PARD6B, Partitioning defective 6 homolog beta in Homo sapiens [Q9BYG5] (entries 1 to 158 of 317)

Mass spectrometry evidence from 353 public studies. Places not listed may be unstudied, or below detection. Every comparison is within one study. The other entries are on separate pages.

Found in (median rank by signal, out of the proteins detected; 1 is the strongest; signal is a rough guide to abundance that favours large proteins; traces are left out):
iPSC-derived dopaminergic neurons — rank 800 of 8800 (1 study)
induced hepatocytes — rank 710 of 5900 (1 study)
hESC-derived organoids — rank 1600 of 7200 (1 study)
MCF-7 cells — rank 1400 of 5200 (24 studies, middle half 1000 to 1900)
Calu-3 cells (Homo sapiens with Severe acute respiratory syndrome coronavirus 2) — rank 1700 of 7400 (4 studies, 1300 to 2200)
DU145 cells — rank 1600 of 6200 (2 studies, 1300 to 1800)
pancreatic cancer cells — rank 1600 of 6300 (1 study)
SW480 cells — rank 1800 of 7400 (6 studies, 1100 to 4600)
OVSAHO cells — rank 1600 of 5000 (1 study)
Panc-1 cells — rank 1800 of 6600 (5 studies, 1400 to 3300)
T47D cells — rank 1600 of 4800 (7 studies, 1300 to 3300)
KURAMOCHI cells — rank 1600 of 5100 (1 study)
Calu-3 cells — rank 2000 of 7400 (2 studies, 1600 to 2400)
MCF7 and T47D cells — rank 2000 of 7400 (1 study)
NIH:OVCAR-3 cells — rank 1700 of 4900 (1 study)
H441 cells — rank 2100 of 7700 (2 studies)
HPAF-II cells — rank 1700 of 4900 (1 study)
SNU-C5 cells (Homo sapiens with Escherichia coli) — rank 2300 of 9100 (1 study)
AGS cells — rank 1800 of 5300 (3 studies, 850 to 1900)
hepatic progenitor cells — rank 1400 of 3400 (1 study)
Caco-2 cells — rank 1700 of 4900 (6 studies, 780 to 4600)
blastocyst — rank 1900 of 5800 (1 study)
Caco-2 cells (Homo sapiens with Severe acute respiratory syndrome coronavirus 2) — rank 1800 of 5100 (4 studies, 1500 to 2300)
Huh7 cells (Homo sapiens with SARS coronavirus) — rank 2100 of 6500 (1 study)
low-grade serous ovarian carcinoma cell lines — rank 1900 of 5500 (1 study)
A2780 cells — rank 2300 of 7600 (2 studies, 1500 to 3100)
VL-17A cells — rank 2000 of 6100 (1 study)
mammary epithelial and breast cancer cell lines — rank 1700 of 4300 (1 study)
SNU-C5 cells — rank 2400 of 8000 (1 study)
glioma stem cells — rank 2300 of 7000 (1 study)
Capan-2 cells — rank 1700 of 3700 (2 studies, 1300 to 2000)
hepatocyte-like cells — rank 1600 of 3300 (1 study)
trophectoderm-like cells — rank 2600 of 8600 (1 study)
choroid plexus organoids — rank 2200 of 6300 (1 study)
induced pluripotent stem cells — rank 2500 of 7700 (14 studies, middle half 2000 to 3200)
stem cell-derived islets — rank 2000 of 4700 (1 study)
iPSC-derived retinal pigment epithelium — rank 2500 of 7600 (1 study)
OV81.2 cells — rank 2500 of 7200 (1 study)
QBI-293 cells — rank 2500 of 7000 (1 study)
urine — rank 1400 of 2200 (3 studies, 1400 to 1500)
OECM-1 cells — rank 2400 of 6700 (1 study)
BeWo b30 cells — rank 1900 of 4000 (1 study)
JHOC-5 cells — rank 2500 of 6900 (2 studies, 1700 to 3300)
sperm — rank 2500 of 6800 (2 studies, 320 to 4600)
PEO1 cells — rank 2400 of 6300 (1 study)
Huh7 cells (Homo sapiens with MERS coronavirus) — rank 2500 of 6900 (1 study)
HepG2 cells — rank 2600 of 7700 (13 studies, middle half 2300 to 3500)
Panc 10.05 cells — rank 2200 of 5500 (1 study)
HCC1937 cells — rank 1900 of 4100 (1 study)
SW1463 cells — rank 2900 of 8600 (1 study)
22Rv1 cells — rank 2500 of 6700 (3 studies, 2000 to 5100)
BT-474 cells — rank 2400 of 6100 (3 studies, 2000 to 4700)
ovarian tumor — rank 2800 of 8100 (2 studies, 2400 to 3200)
iPSC-derived cardiac cells — rank 2600 of 6800 (1 study)
embryonic stem cells — rank 2600 of 7100 (6 studies, 1800 to 5600)
HK-2 cells — rank 2100 of 4600 (2 studies, 1800 to 2500)
HD-MB03 cells — rank 2100 of 4300 (2 studies, 1100 to 3000)
ACH-3P cells — rank 1600 of 2600 (1 study)
OVCAR-3 cells — rank 3000 of 8700 (2 studies, 1500 to 4400)
KM12C cells — rank 2600 of 6800 (1 study)
iPSC-derived neurons — rank 2600 of 6600 (3 studies, 2300 to 4000)
OV231 cells — rank 2700 of 7200 (1 study)
Huh7 cells (Homo sapiens with Severe acute respiratory syndrome coronavirus 2) — rank 2500 of 5900 (2 studies, 2100 to 2900)
colorectal cancer organoids — rank 2600 of 6300 (2 studies, 1200 to 3900)
DLD-1 cells — rank 2900 of 7800 (4 studies, 1800 to 4500)
prostate cancer cells — rank 3200 of 9600 (1 study)
HPAC cells — rank 2600 of 6100 (1 study)
SU.86.86 cells — rank 2900 of 7900 (1 study)
trophoblast stem cells — rank 2400 of 5200 (2 studies)
IGROV1 cells — rank 2400 of 5200 (1 study)
HCCLM3 cells — rank 2500 of 5800 (1 study)
HUVEC-CS cells — rank 2600 of 5900 (1 study)
intestinal organoid monolayers (Homo sapiens with microbial community) — rank 2700 of 6300 (1 study)
renal proximal tubular epithelial cells (Homo sapiens with BK polyomavirus) — rank 2900 of 7500 (1 study)
LM2 cells — rank 2900 of 7400 (1 study)
Caki-2 cells — rank 1900 of 3300 (1 study)
Ewing sarcoma cells — rank 2900 of 7300 (1 study)
LS1034 cells — rank 3000 of 7900 (1 study)
HK-2 cells (Homo sapiens with Severe acute respiratory syndrome coronavirus 2) — rank 2300 of 4300 (1 study)
retinal pigment epithelium — rank 2900 of 7100 (1 study)
MDA-MB-415 cells — rank 2200 of 4000 (1 study)
prostate cancer organoids — rank 2900 of 7100 (1 study)
BT-549 cells — rank 2700 of 5900 (2 studies, 2400 to 3000)
iPSC-derived endothelial cells — rank 2900 of 6700 (1 study)
intestinal epithelial cell monolayers — rank 2600 of 5500 (1 study)
differentiated neurons — rank 2000 of 3200 (1 study)
A549 cells (Homo sapiens with Influenza A virus) — rank 3300 of 8600 (3 studies, 2700 to 5200)
Huh7 cells — rank 3000 of 7200 (9 studies, middle half 2300 to 3300)
pancreatic duct-like organoids — rank 2500 of 5000 (2 studies)
pancreas — rank 2700 of 5400 (2 studies, 2600 to 2800)
HT-29 cells — rank 3100 of 7500 (5 studies, 1800 to 4500)
colon organoids — rank 3100 of 7500 (1 study)
ovarian clear cell carcinoma cells — rank 2900 of 6100 (1 study)
renal proximal tubular epithelial cells — rank 3200 of 7500 (1 study)
SW480 and SW620 cells — rank 2200 of 3700 (1 study)
HFFF2 cells (Homo sapiens with Human betaherpesvirus 5) — rank 3100 of 6800 (1 study)
stem cell-derived cerebral organoids — rank 2800 of 5600 (1 study)
brain organoids (Homo sapiens with Oropouche virus) — rank 2700 of 5200 (1 study)
A549 cells (Homo sapiens with Severe acute respiratory syndrome coronavirus 2) — rank 2200 of 3600 (1 study)
brainstem organoids — rank 2100 of 3000 (1 study)
enteroids — rank 3000 of 6300 (1 study)
ACHN cells — rank 2200 of 3400 (1 study)
organotypic epidermis — rank 3100 of 6700 (1 study)
MDA-MB-231 cells — rank 3100 of 6400 (13 studies, middle half 2500 to 3900)
OE19 cells — rank 2200 of 3200 (1 study)
AsPC-1 cells — rank 3200 of 6700 (1 study)
KM12SM cells — rank 3200 of 6700 (1 study)
KM12 cells — rank 2900 of 5500 (2 studies, 2800 to 3000)
colon goblet cells — rank 3200 of 6800 (1 study)
kidney organoids — rank 2500 of 4200 (1 study)
ChiPS4 cells — rank 2400 of 3900 (1 study)
transplanted colon organoids — rank 3300 of 6700 (1 study)
gastric cancer cell lines — rank 3500 of 7500 (1 study)
proximal tubular epithelial cells — rank 3200 of 6400 (1 study)
bronchial epithelial cells (Homo sapiens with Severe acute respiratory syndrome coronavirus 2) — rank 2900 of 5400 (1 study)
293T cells (Homo sapiens with Severe acute respiratory syndrome coronavirus 2) — rank 3500 of 7600 (1 study)
kidney tubulointerstitium — rank 3300 of 6800 (1 study)
SKOV3-IP1 cells — rank 3200 of 6300 (1 study)
EBC-1 cells — rank 3400 of 7100 (1 study)
kidney cortex — rank 3200 of 6200 (1 study)
NCI-H2030 cells — rank 3200 of 6200 (1 study)
293T cells — rank 3500 of 7600 (1 study)
Ewing sarcoma xenograft tumors (Homo sapiens with Mus musculus) — rank 3100 of 5600 (1 study)
A549 cells — rank 3500 of 7300 (15 studies, middle half 3300 to 4000)
H460 cells — rank 3300 of 6500 (1 study)
Ishikawa cells — rank 2600 of 3900 (1 study)
LNCaP cells — rank 3300 of 6300 (2 studies, 2800 to 3800)
Flp-In 293 cells — rank 3700 of 7700 (1 study)
HUVEC — rank 3300 of 6000 (1 study)
lung adenocarcinoma cells — rank 3600 of 7100 (2 studies, 2900 to 4200)
ARPE-19 cells — rank 3800 of 8300 (1 study)
HEK293T cells — rank 3600 of 7000 (18 studies, middle half 3000 to 3800)
SW620 cells — rank 3700 of 7300 (2 studies, 2400 to 5000)
Hep3B2.1-7 cells — rank 3500 of 6600 (1 study)
A549 cells (Homo sapiens with Simian adenovirus Y25 with Severe acute respiratory syndrome coronavirus 2) — rank 3500 of 6400 (1 study)
LS180 cells — rank 4500 of 11000 (1 study)
lung — rank 4100 of 8800 (3 studies, 3500 to 5700)
bronchial epithelial cells (Homo sapiens with Severe acute respiratory syndrome-related coronavirus) — rank 3200 of 5400 (1 study)
SNU-423 cells — rank 3600 of 6600 (1 study)
PSN1 cells — rank 4200 of 8900 (1 study)
cancer cell lines — rank 3700 of 6900 (2 studies, 3300 to 4100)
A549-hACE2 cells (Homo sapiens with Severe acute respiratory syndrome coronavirus 2) — rank 3600 of 6700 (1 study)
A549-hACE2 cells — rank 3700 of 6700 (1 study)
K562 cells — rank 3700 of 7000 (11 studies, middle half 3200 to 4100)
OE33 cells — rank 3000 of 4600 (2 studies, 2300 to 3700)
skin organoid epidermis — rank 3800 of 7100 (1 study)
Jurkat cells — rank 4000 of 7700 (5 studies, 2800 to 6200)
NT2-D1 cells — rank 3100 of 4800 (1 study)
EGI-1 cells — rank 3400 of 5800 (1 study)
NCI-H1568 cells — rank 3900 of 7200 (1 study)
RCC4 cells — rank 3700 of 6300 (1 study)
HAP1 cells — rank 4000 of 7400 (6 studies, 2900 to 4600)
HEK293 cells — rank 4000 of 7200 (19 studies, middle half 3400 to 4400)
colorectal tumor — rank 4700 of 10000 (1 study)
jejunal enteroids — rank 3900 of 6700 (1 study)
HCT-15 cells — rank 3400 of 5400 (1 study)
MDA-MB-468 cells — rank 4400 of 8800 (2 studies)
MFM223 and MDA-MB-231 cells — rank 3900 of 6900 (1 study)